== Pseudomonas aeruginosa PA2410 – Metal ABC transporter substrate-binding protein ==

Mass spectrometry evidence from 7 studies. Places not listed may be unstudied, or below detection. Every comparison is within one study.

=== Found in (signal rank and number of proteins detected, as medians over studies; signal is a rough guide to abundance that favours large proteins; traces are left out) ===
- cultured cells (Pseudomonas aeruginosa with Pseudomonas phage phiKZ)	#1700 of 3300 (1 study)
- cultured cells	#1700 of 3300 (7 studies, 790 to 2000)
- intracellular in epithelial cells (Pseudomonas aeruginosa with Homo sapiens)	#2300 of 4200 (1 study)

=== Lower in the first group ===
- aztreonam (4 h) vs untreated 4 h control — Pseudomonas aeruginosa clinical isolate LESB58 grown in cation-adjusted Mueller-Hinton broth — 8.8x (n=4)
- carbenicillin (4 h) vs untreated 4 h control — Pseudomonas aeruginosa clinical isolate LESB58 grown in cation-adjusted Mueller-Hinton broth — 3.7x (n=4)